## Chlorocebus sabaeus Nucleoporin 188 (NUP188)

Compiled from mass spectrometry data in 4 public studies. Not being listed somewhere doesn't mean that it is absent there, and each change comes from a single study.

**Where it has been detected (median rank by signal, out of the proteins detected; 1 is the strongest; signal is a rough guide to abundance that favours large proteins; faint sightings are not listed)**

* Vero E6 cells; #1500 of 5100 (2 studies, 1500 to 1600)
* Vero E6 cells (Chlorocebus sabaeus with Severe acute respiratory syndrome coronavirus 2); #1500 of 4400 (3 studies, 1500 to 3000)
* COS-7 cells; #2400 of 7900 (1 study)